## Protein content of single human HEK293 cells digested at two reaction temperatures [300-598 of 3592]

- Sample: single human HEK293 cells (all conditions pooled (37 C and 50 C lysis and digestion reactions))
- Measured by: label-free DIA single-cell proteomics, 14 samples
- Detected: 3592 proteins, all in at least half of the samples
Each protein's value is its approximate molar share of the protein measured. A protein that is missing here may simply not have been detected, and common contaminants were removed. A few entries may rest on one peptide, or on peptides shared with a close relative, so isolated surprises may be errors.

- FKBP2, Peptidyl-prolyl cis-trans isomerase FKBP2: 500 ppm
- UBE2I, SUMO-conjugating enzyme UBC9: 500 ppm
- RALY, RNA-binding protein Raly: 500 ppm, found in 11 of 14
- SNRPA, U1 small nuclear ribonucleoprotein A: 500 ppm
- SFXN1, Sideroflexin-1: 490 ppm, found in 13 of 14
- ABRACL, Costars family protein ABRACL: 490 ppm
- UCK2, Uridine-cytidine kinase 2: 490 ppm
- EIF3F, Eukaryotic translation initiation factor 3 subunit F: 490 ppm, found in 10 of 14
- BOLA2, BolA-like protein 2: 490 ppm, found in 12 of 14
- NUCKS1, Nuclear ubiquitous casein and cyclin-dependent kinase substrate 1: 480 ppm, found in 13 of 14
- SSR1, Translocon-associated protein subunit alpha: 480 ppm
- PGRMC2, Membrane-associated progesterone receptor component 2: 480 ppm
- FUBP1, Far upstream element-binding protein 1: 480 ppm, found in 10 of 14
- S100A9, Protein S100-A9: 480 ppm
- SAR1A, Small COPII coat GTPase SAR1A: 480 ppm, found in 8 of 14
- U2AF1, Splicing factor U2AF 35 kDa subunit: 480 ppm, found in 12 of 14
- TMX1, Thioredoxin-related transmembrane protein 1: 480 ppm, found in 11 of 14
- GGCT, Gamma-glutamylcyclotransferase: 470 ppm, found in 11 of 14
- EIF2S1, Eukaryotic translation initiation factor 2 subunit 1: 470 ppm
- EIF4B, Eukaryotic translation initiation factor 4B: 470 ppm, found in 10 of 14
- HNRNPA0, Heterogeneous nuclear ribonucleoprotein A0: 470 ppm
- NAP1L4, Nucleosome assembly protein 1-like 4: 470 ppm, found in 11 of 14
- PABPC4, Polyadenylate-binding protein 4: 470 ppm, found in 12 of 14
- PPP1R7, Protein phosphatase 1 regulatory subunit 7: 470 ppm, found in 13 of 14
- OLA1, Obg-like ATPase 1: 460 ppm, found in 10 of 14
- ALDH9A1, 4-trimethylaminobutyraldehyde dehydrogenase: 460 ppm, found in 12 of 14
- NSFL1C, NSFL1 cofactor p47: 460 ppm, found in 12 of 14
- PCBP1, Poly(rC)-binding protein 1: 460 ppm, found in 10 of 14
- GABARAPL2, Gamma-aminobutyric acid receptor-associated protein-like 2: 460 ppm
- SRI, Sorcin: 460 ppm
- MAT2A, S-adenosylmethionine synthase isoform type-2: 460 ppm, found in 13 of 14
- COTL1, Coactosin-like protein: 450 ppm, found in 12 of 14
- SSBP1, Single-stranded DNA-binding protein, mitochondrial: 450 ppm, found in 13 of 14
- NDUFA13, NADH dehydrogenase [ubiquinone] 1 alpha subcomplex subunit 13: 440 ppm
- SERF2, Small EDRK-rich factor 2: 440 ppm
- PFDN2, Prefoldin subunit 2: 440 ppm, found in 12 of 14
- PGD, 6-phosphogluconate dehydrogenase, decarboxylating: 440 ppm, found in 9 of 14
- CNN3, Calponin-3: 440 ppm, found in 12 of 14
- ACLY, ATP-citrate synthase: 440 ppm, found in 10 of 14
- EEF1E1, Eukaryotic translation elongation factor 1 epsilon-1: 440 ppm, found in 13 of 14
- CCDC124, Coiled-coil domain-containing protein 124: 440 ppm, found in 11 of 14
- PCMT1, Protein-L-isoaspartate(D-aspartate) O-methyltransferase: 440 ppm
- SNRNP70, U1 small nuclear ribonucleoprotein 70 kDa: 430 ppm, found in 11 of 14
- NUTF2, Nuclear transport factor 2: 430 ppm
- ARL1, ADP-ribosylation factor-like protein 1: 430 ppm, found in 13 of 14
- PSMC2, 26S proteasome regulatory subunit 7: 430 ppm, found in 11 of 14
- RAB6A, Ras-related protein Rab-6A: 430 ppm
- TMED9, Transmembrane emp24 domain-containing protein 9: 430 ppm, found in 12 of 14
- DPM3, Dolichol-phosphate mannosyltransferase subunit 3: 420 ppm
- POLR2L, DNA-directed RNA polymerases I, II, and III subunit RPABC5: 420 ppm, found in 9 of 14
- CLIC1, Chloride intracellular channel protein 1: 420 ppm, found in 13 of 14
- DNPH1, 5-hydroxymethyl-dUMP N-hydrolase: 410 ppm, found in 13 of 14
- PSMC5, 26S proteasome regulatory subunit 8: 410 ppm, found in 12 of 14
- IGF2BP1, Insulin-like growth factor 2 mRNA-binding protein 1: 410 ppm, found in 8 of 14
- PFN2, Profilin-2: 410 ppm, found in 12 of 14
- EIF3G, Eukaryotic translation initiation factor 3 subunit G: 410 ppm, found in 9 of 14
- PPM1G, Protein phosphatase 1G: 400 ppm, found in 12 of 14
- AP2S1, AP-2 complex subunit sigma: 400 ppm, found in 13 of 14
- NME2P1, Putative nucleoside diphosphate kinase: 400 ppm, found in 13 of 14
- GMPS, GMP synthase [glutamine-hydrolyzing]: 400 ppm
- SGTA, Small glutamine-rich tetratricopeptide repeat-containing protein alpha: 400 ppm
- DFFA, DNA fragmentation factor subunit alpha: 400 ppm, found in 10 of 14
- CHCHD3, MICOS complex subunit MIC19: 400 ppm, found in 12 of 14
- PSMA3, Proteasome subunit alpha type-3: 400 ppm
- ENSA, Alpha-endosulfine: 400 ppm
- TOMM40, Mitochondrial import receptor subunit TOM40 homolog: 400 ppm, found in 13 of 14
- TIMM8B, Mitochondrial import inner membrane translocase subunit Tim8 B: 390 ppm
- CAPRIN1, Caprin-1: 390 ppm, found in 12 of 14
- SBDS, Ribosome maturation protein SBDS: 390 ppm, found in 13 of 14
- NOP10, H/ACA ribonucleoprotein complex subunit 3: 390 ppm
- MYDGF, Myeloid-derived growth factor: 390 ppm
- ILF3, Interleukin enhancer-binding factor 3: 390 ppm, found in 7 of 14
- ACAT1, Acetyl-CoA acetyltransferase, mitochondrial: 390 ppm, found in 8 of 14
- PITPNB, Phosphatidylinositol transfer protein beta isoform: 390 ppm, found in 13 of 14
- ACP1, Low molecular weight phosphotyrosine protein phosphatase: 390 ppm
- UBE2K, Ubiquitin-conjugating enzyme E2 K: 380 ppm
- NRAS, GTPase NRas: 380 ppm, found in 13 of 14
- ADH5, Alcohol dehydrogenase class-3: 380 ppm, found in 13 of 14
- AHSA1, Activator of 90 kDa heat shock protein ATPase homolog 1: 380 ppm, found in 10 of 14
- DBI, Acyl-CoA-binding protein: 380 ppm, found in 13 of 14
- PHF5A, PHD finger-like domain-containing protein 5A: 380 ppm
- ETFB, Electron transfer flavoprotein subunit beta: 380 ppm
- EIF1B, Eukaryotic translation initiation factor 1b: 380 ppm, found in 8 of 14
- DDOST, Dolichyl-diphosphooligosaccharide--protein glycosyltransferase 48 kDa subunit: 380 ppm, found in 12 of 14
- SKP1, S-phase kinase-associated protein 1: 380 ppm, found in 12 of 14
- RBM4, RNA-binding protein 4: 380 ppm, found in 11 of 14
- DSTN, Destrin: 370 ppm
- UQCRFS1, Cytochrome b-c1 complex subunit Rieske, mitochondrial: 370 ppm, found in 9 of 14
- UCHL5, Ubiquitin carboxyl-terminal hydrolase isozyme L5: 370 ppm, found in 13 of 14
- CTSD, Cathepsin D: 370 ppm
- GNAI2, Guanine nucleotide-binding protein G(i) subunit alpha-2: 370 ppm, found in 11 of 14
- HMGB3, High mobility group protein B3: 370 ppm, found in 11 of 14
- MRPS28, Small ribosomal subunit protein bS1m: 370 ppm, found in 13 of 14
- TIMM9, Mitochondrial import inner membrane translocase subunit Tim9: 370 ppm, found in 13 of 14
- CBR1, Carbonyl reductase [NADPH] 1: 370 ppm, found in 13 of 14
- ATP5MG, ATP synthase F(0) complex subunit g, mitochondrial: 370 ppm, found in 11 of 14
- CSNK2A1, Casein kinase II subunit alpha: 360 ppm, found in 12 of 14
- HNRNPDL, Heterogeneous nuclear ribonucleoprotein D-like: 360 ppm, found in 11 of 14
- UQCRB, Cytochrome b-c1 complex subunit 7: 360 ppm
- RPL10, Large ribosomal subunit protein uL16: 360 ppm, found in 8 of 14
- PNP, Purine nucleoside phosphorylase: 360 ppm, found in 9 of 14
- LSM7, U6 snRNA-associated Sm-like protein LSm7: 360 ppm
- ATP5MK, ATP synthase F(0) complex subunit k, mitochondrial: 360 ppm, found in 12 of 14
- BLVRA, Biliverdin reductase A: 360 ppm, found in 12 of 14
- NOL7, U3 small nucleolar RNA-associated protein NOL7: 360 ppm, found in 10 of 14
- HMGN3, High mobility group nucleosome-binding domain-containing protein 3: 360 ppm
- CTTN, Src substrate cortactin: 360 ppm, found in 12 of 14
- MRTO4, mRNA turnover protein 4 homolog: 360 ppm, found in 12 of 14
- CLIC4, Chloride intracellular channel protein 4: 360 ppm, found in 9 of 14
- PSMD8, 26S proteasome non-ATPase regulatory subunit 8: 350 ppm
- MTHFD2, Bifunctional methylenetetrahydrofolate dehydrogenase/cyclohydrolase, mitochondrial: 350 ppm, found in 13 of 14
- PFDN6, Prefoldin subunit 6: 350 ppm, found in 8 of 14
- LSM8, U6 snRNA-associated Sm-like protein LSm8: 350 ppm, found in 11 of 14
- BCAP31, B-cell receptor-associated protein 31: 350 ppm, found in 8 of 14
- BTF3, Transcription factor BTF3: 350 ppm, found in 9 of 14
- SEH1L, Nucleoporin SEH1: 350 ppm
- PUF60, Poly(U)-binding-splicing factor PUF60: 340 ppm, found in 10 of 14
- CPSF6, Cleavage and polyadenylation specificity factor subunit 6: 340 ppm, found in 13 of 14
- LUC7L2, Putative RNA-binding protein Luc7-like 2: 340 ppm, found in 13 of 14
- SEC61A1, Protein transport protein Sec61 subunit alpha isoform 1: 340 ppm, found in 9 of 14
- SNRPF, Small nuclear ribonucleoprotein F: 340 ppm, found in 8 of 14
- NENF, Neudesin: 340 ppm
- PSMD3, 26S proteasome non-ATPase regulatory subunit 3: 340 ppm, found in 9 of 14
- TKT, Transketolase: 340 ppm, found in 8 of 14
- PSMC3, 26S proteasome regulatory subunit 6A: 340 ppm, found in 11 of 14
- NDUFB4, NADH dehydrogenase [ubiquinone] 1 beta subcomplex subunit 4: 340 ppm
- PAM16, Mitochondrial import inner membrane translocase subunit TIM16: 340 ppm
- FKBP3, Peptidyl-prolyl cis-trans isomerase FKBP3: 330 ppm
- EIF4A3, Eukaryotic initiation factor 4A-III: 330 ppm, found in 8 of 14
- KARS1, Lysine--tRNA ligase: 330 ppm, found in 13 of 14
- EIF6, Eukaryotic translation initiation factor 6: 330 ppm
- POLR2K, DNA-directed RNA polymerases I, II, and III subunit RPABC4: 330 ppm
- COA3, Cytochrome c oxidase assembly factor 3 homolog, mitochondrial: 330 ppm
- SH3BGRL, Adapter SH3BGRL: 330 ppm
- TRAPPC3, Trafficking protein particle complex subunit 3: 330 ppm
- CHMP2A, Charged multivesicular body protein 2a: 330 ppm, found in 11 of 14
- GNL3, Guanine nucleotide-binding protein-like 3: 330 ppm, found in 12 of 14
- CAPZB, F-actin-capping protein subunit beta: 330 ppm
- NAA10, N-alpha-acetyltransferase 10: 330 ppm
- PSMA5, Proteasome subunit alpha type-5: 330 ppm, found in 10 of 14
- JPT1, Jupiter microtubule associated homolog 1: 330 ppm
- ARHGEF7, Rho guanine nucleotide exchange factor 7: 330 ppm, found in 12 of 14
- FASN, Fatty acid synthase: 320 ppm, found in 7 of 14
- PDHB, Pyruvate dehydrogenase E1 component subunit beta, mitochondrial: 320 ppm, found in 11 of 14
- HYPK, Huntingtin-interacting protein K: 320 ppm, found in 13 of 14
- S100A11, Protein S100-A11: 320 ppm
- WBP2, WW domain-binding protein 2: 320 ppm
- LSM6, U6 snRNA-associated Sm-like protein LSm6: 320 ppm
- CLTA, Clathrin light chain A: 320 ppm, found in 13 of 14
- NDUFA5, NADH dehydrogenase [ubiquinone] 1 alpha subcomplex subunit 5: 320 ppm, found in 11 of 14
- RPS7, Small ribosomal subunit protein eS7: 320 ppm, found in 10 of 14
- RPL37A, Large ribosomal subunit protein eL43: 320 ppm
- RSL24D1, Probable ribosome biogenesis protein RLP24: 320 ppm
- DTYMK, Thymidylate kinase: 320 ppm, found in 12 of 14
- SRSF6, Serine/arginine-rich splicing factor 6: 310 ppm, found in 10 of 14
- TRAP1, Heat shock protein 75 kDa, mitochondrial: 310 ppm, found in 7 of 14
- NOP2, 28S rRNA (cytosine(4447)-C(5))-methyltransferase: 310 ppm, found in 10 of 14
- CTPS1, CTP synthase 1: 310 ppm, found in 12 of 14
- HADH, Hydroxyacyl-coenzyme A dehydrogenase, mitochondrial: 310 ppm, found in 13 of 14
- PRDX5, Peroxiredoxin-5, mitochondrial: 310 ppm, found in 9 of 14
- SNX12, Sorting nexin-12: 310 ppm
- SNX3, Sorting nexin-3: 310 ppm
- MOB1A, MOB kinase activator 1A: 310 ppm, found in 13 of 14
- FEN1, Flap endonuclease 1: 300 ppm, found in 12 of 14
- CSE1L, Exportin-2: 300 ppm, found in 9 of 14
- LMNB2, Lamin-B2: 300 ppm, found in 7 of 14
- RANGAP1, Ran GTPase-activating protein 1: 300 ppm, found in 11 of 14
- CHEK1, Serine/threonine-protein kinase Chk1: 300 ppm, found in 13 of 14
- CDC42, Cell division control protein 42 homolog: 300 ppm, found in 12 of 14
- OTUB1, Ubiquitin thioesterase OTUB1: 300 ppm
- SF3A2, Splicing factor 3A subunit 2: 290 ppm, found in 9 of 14
- FBL, rRNA 2'-O-methyltransferase fibrillarin: 290 ppm, found in 7 of 14
- SYNGR2, Synaptogyrin-2: 290 ppm
- DUT, Deoxyuridine 5'-triphosphate nucleotidohydrolase, mitochondrial: 290 ppm, found in 9 of 14
- ADSS2, Adenylosuccinate synthetase isozyme 2: 290 ppm, found in 8 of 14
- HARS1, Histidine--tRNA ligase, cytoplasmic: 290 ppm, found in 10 of 14
- ATP5ME, ATP synthase F(0) complex subunit e, mitochondrial: 290 ppm
- PABPN1, Polyadenylate-binding protein 2: 280 ppm
- API5, Apoptosis inhibitor 5: 280 ppm, found in 8 of 14
- TXNDC5, Thioredoxin domain-containing protein 5: 280 ppm
- WDR1, WD repeat-containing protein 1: 280 ppm, found in 13 of 14
- NHP2, H/ACA ribonucleoprotein complex subunit 2: 280 ppm
- PSMA1, Proteasome subunit alpha type-1: 280 ppm, found in 8 of 14
- POLR1C, DNA-directed RNA polymerases I and III subunit RPAC1: 280 ppm
- ATP1B3, Sodium/potassium-transporting ATPase subunit beta-3: 280 ppm
- GRPEL1, GrpE protein homolog 1, mitochondrial: 280 ppm, found in 9 of 14
- ETFA, Electron transfer flavoprotein subunit alpha, mitochondrial: 280 ppm, found in 11 of 14
- SLC1A5, Neutral amino acid transporter B(0): 280 ppm, found in 11 of 14
- EIF3B, Eukaryotic translation initiation factor 3 subunit B: 280 ppm, found in 8 of 14
- COPA, Coatomer subunit alpha: 280 ppm
- CSDE1, Cold shock domain-containing protein E1: 280 ppm, found in 13 of 14
- SNRPA1, U2 small nuclear ribonucleoprotein A': 280 ppm, found in 7 of 14
- GSTO1, Glutathione S-transferase omega-1: 280 ppm, found in 9 of 14
- CDK1, Cyclin-dependent kinase 1: 280 ppm
- HMGA2, High mobility group protein HMGI-C: 280 ppm
- PTRHD1, Putative peptidyl-tRNA hydrolase PTRHD1: 270 ppm
- VTA1, Vacuolar protein sorting-associated protein VTA1 homolog: 270 ppm
- SUGT1, Protein SGT1 homolog: 270 ppm, found in 13 of 14
- ACTR1A, Alpha-centractin: 270 ppm, found in 12 of 14
- GLOD4, Glyoxalase domain-containing protein 4: 270 ppm, found in 10 of 14
- EZR, Ezrin: 270 ppm, found in 8 of 14
- OCIAD1, OCIA domain-containing protein 1: 270 ppm, found in 7 of 14
- MRPS23, Small ribosomal subunit protein mS23: 270 ppm, found in 13 of 14
- SEC22B, Vesicle-trafficking protein SEC22b: 270 ppm, found in 11 of 14
- GANAB, Neutral alpha-glucosidase AB: 270 ppm, found in 8 of 14
- PSMA2, Proteasome subunit alpha type-2: 270 ppm, found in 12 of 14
- CDV3, Protein CDV3 homolog: 270 ppm, found in 12 of 14
- PSMD11, 26S proteasome non-ATPase regulatory subunit 11: 270 ppm, found in 9 of 14
- DARS1, Aspartate--tRNA ligase, cytoplasmic: 270 ppm, found in 9 of 14
- SSRP1, FACT complex subunit SSRP1: 270 ppm, found in 9 of 14
- MCM7, DNA replication licensing factor MCM7: 260 ppm, found in 10 of 14
- ANXA11, Annexin A11: 260 ppm, found in 13 of 14
- PSMB6, Proteasome subunit beta type-6: 260 ppm
- TOMM22, Mitochondrial import receptor subunit TOM22 homolog: 260 ppm
- HSD17B10, 3-hydroxyacyl-CoA dehydrogenase type-2: 260 ppm, found in 11 of 14
- HEBP1, Heme-binding protein 1: 260 ppm
- TOMM5, Mitochondrial import receptor subunit TOM5 homolog: 260 ppm, found in 13 of 14
- TBCB, Tubulin-folding cofactor B: 260 ppm, found in 13 of 14
- SRSF10, Serine/arginine-rich splicing factor 10: 260 ppm, found in 11 of 14
- ATP5MJ, ATP synthase F(0) complex subunit j, mitochondrial: 260 ppm
- TARDBP, TAR DNA-binding protein 43: 260 ppm, found in 11 of 14
- C11orf98, Uncharacterized protein C11orf98: 250 ppm
- NUDT5, ADP-sugar pyrophosphatase: 250 ppm, found in 10 of 14
- NDUFC2, NADH dehydrogenase [ubiquinone] 1 subunit C2: 250 ppm, found in 12 of 14
- EMD, Emerin: 250 ppm, found in 8 of 14
- DDB1, DNA damage-binding protein 1: 250 ppm, found in 9 of 14
- ARF6, ADP-ribosylation factor 6: 250 ppm, found in 13 of 14
- PARK7, Parkinson disease protein 7: 250 ppm, found in 8 of 14
- HSP90AB2P, Putative heat shock protein HSP 90-beta 2: 250 ppm
- ATP5PB, ATP synthase peripheral stalk subunit b, mitochondrial: 250 ppm, found in 8 of 14
- UCHL1, Ubiquitin carboxyl-terminal hydrolase isozyme L1: 250 ppm, found in 12 of 14
- CS, Citrate synthase, mitochondrial: 250 ppm, found in 9 of 14
- LYPLA1, Acyl-protein thioesterase 1: 240 ppm
- CPSF7, Cleavage and polyadenylation specificity factor subunit 7: 240 ppm, found in 10 of 14
- EDF1, Endothelial differentiation-related factor 1: 240 ppm, found in 11 of 14
- GARS1, Glycine--tRNA ligase: 240 ppm, found in 10 of 14
- NDUFB10, NADH dehydrogenase [ubiquinone] 1 beta subcomplex subunit 10: 240 ppm
- CLNS1A, Methylosome subunit pICln: 240 ppm
- S100A10, Protein S100-A10: 240 ppm
- NOP16, Nucleolar protein 16: 240 ppm
- MRPL41, Large ribosomal subunit protein mL41: 240 ppm
- SH3BGRL3, SH3 domain-binding glutamic acid-rich-like protein 3: 240 ppm, found in 13 of 14
- RBM14, RNA-binding protein 14: 240 ppm, found in 7 of 14
- ERP44, Endoplasmic reticulum resident protein 44: 240 ppm, found in 10 of 14
- FAM136A, Protein FAM136A: 240 ppm
- SARS1, Serine--tRNA ligase, cytoplasmic: 240 ppm, found in 9 of 14
- CYC1, Cytochrome c1, heme protein, mitochondrial: 240 ppm, found in 13 of 14
- RAB10, Ras-related protein Rab-10: 240 ppm, found in 12 of 14
- SNRNP27, U4/U6.U5 small nuclear ribonucleoprotein 27 kDa protein: 240 ppm
- NDUFB3, NADH dehydrogenase [ubiquinone] 1 beta subcomplex subunit 3: 240 ppm
- PGAM5, Serine/threonine-protein phosphatase PGAM5, mitochondrial: 240 ppm, found in 11 of 14
- MAD2L1, Mitotic spindle assembly checkpoint protein MAD2A: 230 ppm, found in 13 of 14
- ARPC3, Actin-related protein 2/3 complex subunit 3: 230 ppm, found in 10 of 14
- DAD1, Dolichyl-diphosphooligosaccharide--protein glycosyltransferase subunit DAD1: 230 ppm
- BYSL, Bystin: 230 ppm, found in 11 of 14
- ELOB, Elongin-B: 230 ppm, found in 8 of 14
- PPIH, Peptidyl-prolyl cis-trans isomerase H: 230 ppm, found in 13 of 14
- DCTN3, Dynactin subunit 3: 230 ppm, found in 12 of 14
- GAR1, H/ACA ribonucleoprotein complex subunit 1: 230 ppm
- HNRNPH3, Heterogeneous nuclear ribonucleoprotein H3: 230 ppm, found in 7 of 14
- PFDN4, Prefoldin subunit 4: 230 ppm, found in 13 of 14
- ENAH, Protein enabled homolog: 230 ppm, found in 11 of 14
- NUP62, Nuclear pore glycoprotein p62: 230 ppm, found in 11 of 14
- PSMB7, Proteasome subunit beta type-7: 230 ppm, found in 9 of 14
- MRPL58, Large ribosomal subunit protein mL62: 230 ppm
- COPS8, COP9 signalosome complex subunit 8: 230 ppm
- LIN7C, Protein lin-7 homolog C: 230 ppm, found in 12 of 14
- CYB5R3, NADH-cytochrome b5 reductase 3: 230 ppm, found in 7 of 14
- LYZ, Lysozyme C: 230 ppm
- ARPC1B, Actin-related protein 2/3 complex subunit 1B: 230 ppm
- SDHB, Succinate dehydrogenase [ubiquinone] iron-sulfur subunit, mitochondrial: 230 ppm, found in 11 of 14
- MESD, LRP chaperone MESD: 230 ppm
- DYNLRB1, Dynein light chain roadblock-type 1: 230 ppm, found in 7 of 14
- RAB5C, Ras-related protein Rab-5C: 220 ppm, found in 12 of 14
- GSPT1, Eukaryotic peptide chain release factor GTP-binding subunit ERF3A: 220 ppm, found in 9 of 14
- ARCN1, Coatomer subunit delta: 220 ppm, found in 8 of 14
- SLC16A1, Monocarboxylate transporter 1: 220 ppm, found in 11 of 14
- ARPC2, Actin-related protein 2/3 complex subunit 2: 220 ppm, found in 10 of 14
- RAB35, Ras-related protein Rab-35: 220 ppm, found in 11 of 14
- DENR, Density-regulated protein: 220 ppm, found in 13 of 14
- CPNE1, Copine-1: 220 ppm, found in 13 of 14
- EIF2S2, Eukaryotic translation initiation factor 2 subunit 2: 220 ppm, found in 9 of 14
- PSMD6, 26S proteasome non-ATPase regulatory subunit 6: 220 ppm, found in 12 of 14
- SEPTIN11, Septin-11: 220 ppm, found in 10 of 14
- HMGB2, High mobility group protein B2: 220 ppm, found in 10 of 14
- NIFK, MKI67 FHA domain-interacting nucleolar phosphoprotein: 220 ppm
- ATAD3A, ATPase family AAA domain-containing protein 3A: 220 ppm, found in 10 of 14
- WDR77, Methylosome protein WDR77: 220 ppm, found in 13 of 14
- GRSF1, G-rich sequence factor 1: 220 ppm, found in 13 of 14
- S100A8, Protein S100-A8: 220 ppm
- PGAM1, Phosphoglycerate mutase 1: 220 ppm, found in 11 of 14
- COPS2, COP9 signalosome complex subunit 2: 220 ppm, found in 11 of 14
- PSMD4, 26S proteasome non-ATPase regulatory subunit 4: 220 ppm, found in 8 of 14
- MRPS22, Small ribosomal subunit protein mS22: 210 ppm, found in 13 of 14
- TXNDC12, Thioredoxin domain-containing protein 12: 210 ppm, found in 10 of 14
- MCTS1, Malignant T-cell-amplified sequence 1: 210 ppm, found in 13 of 14
- TXLNA, Alpha-taxilin: 210 ppm, found in 9 of 14
- ATP6V1E1, V-type proton ATPase subunit E 1: 210 ppm, found in 13 of 14
- MRPS7, Small ribosomal subunit protein uS7m: 210 ppm, found in 12 of 14